== Tfpt – TCF3 fusion partner homolog, Mus musculus ==

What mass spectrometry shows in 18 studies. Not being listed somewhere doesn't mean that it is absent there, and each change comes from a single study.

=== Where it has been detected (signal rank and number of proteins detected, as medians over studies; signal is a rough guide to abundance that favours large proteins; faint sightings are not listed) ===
- muscle stem cells  #2200 of 6900 (1 study)
- IMG microglial cells  #3100 of 7300 (1 study)
- activated CD4+ T cells  #2600 of 4600 (2 studies, 2400 to 2700)
- microglia  #4100 of 8300 (2 studies, 3600 to 4600)
- kidney  #3900 of 6800 (1 study)
- CD8+ T cells  #4800 of 7500 (2 studies, 4200 to 5400)
- hepatoma cells  #5500 of 8600 (1 study)

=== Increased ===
- LPS and IL-4 (24 h) vs naive, in CD19+ B cells sorted from lymph nodes of adult C57BL/6 mice: 1.6× (n=3)
- anti-CD40 + IL-4 (40 h) vs naive, in B cells purified from lymph nodes of adult C57BL/6 mice: 2.9× (n=3)
- anti-IgM + anti-CD40 + IL-4 (40 h) vs naive, in B cells purified from lymph nodes of adult C57BL/6 mice: 2.2× (n=3)
- anti-IgM + IL-4 (40 h) vs naive, in B cells purified from lymph nodes of adult C57BL/6 mice: 2.8× (n=3)
- wild-type C. rodentium-attached cells (6 dpi) vs uninfected, in EpCAM+ colonic epithelial cells sorted from distal colon of C57BL/6 mice: 1.4× (n=3)
- 4 weeks vs 1 week of age, in spleen of C57BL/6J mice: 1.7× (n=10)

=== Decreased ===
- Myc knockout vs control, in splenic follicular B cells from mice, sorted and activated in culture with anti-IgM and IL-4 for 24 h: 3.8× (n=3)
- TLR9 ligand added vs none, in wild-type B cells stimulated with anti-IgM and anti-CD40, in splenic CD23+ B cells from mice, purified and stimulated in vitro: 1.4× (n=4)
- TLR9 ligand added vs none, in Rock1 knockout B cells stimulated with anti-IgM and anti-CD40, in splenic CD23+ B cells from mice, purified and stimulated in vitro: 1.4× (n=4)
- 4 weeks vs 1 week of age, in kidney of C57BL/6J mice: 1.8× (n=10)
- IgE and IL-33 vs untreated, in cultured primary mouse mast cells: 1.5× (n=4)
- IgE, IL-4 and IL-33 vs untreated, in cultured primary mouse mast cells: 1.8× (n=4)

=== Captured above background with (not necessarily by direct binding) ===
- flow-sorted mitotic chromosomes vs mitotic lysate pellet, in mitotic lysate pellet of metaphase-arrested mouse E14Tg2a embryonic stem cells: quantified only in Sorted chromosomes (n=3)

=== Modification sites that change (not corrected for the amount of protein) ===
- S167 phosphorylation (Q3U1J1): chronic insulin vs untreated, both insulin-stimulated, in mouse 3T3-L1 adipocytes differentiated in culture: 1.6× higher (n=4)
- S167 phosphorylation (Q3U1J1): TNF vs untreated, both insulin-stimulated, in mouse 3T3-L1 adipocytes differentiated in culture: 1.5× higher (n=4)
- S180 phosphorylation (Q3U1J1): dexamethasone vs untreated, both unstimulated, in mouse 3T3-L1 adipocytes differentiated in culture: 1.6× higher (n=4)
- S255 phosphorylation (Q3U1J1): TNF vs untreated, both insulin-stimulated, in mouse 3T3-L1 adipocytes differentiated in culture: 2.1× higher (n=4)
- S255 phosphorylation (Q3U1J1): TNF vs untreated, both unstimulated, in mouse 3T3-L1 adipocytes differentiated in culture: 2.3× higher (n=4)
- S255 phosphorylation (Q3U1J1): day 3 vs day 1 after plating, Erk1 R84S, in mouse NIH3T3 cell clones stably expressing human Erk1: 3.8× higher (n=3)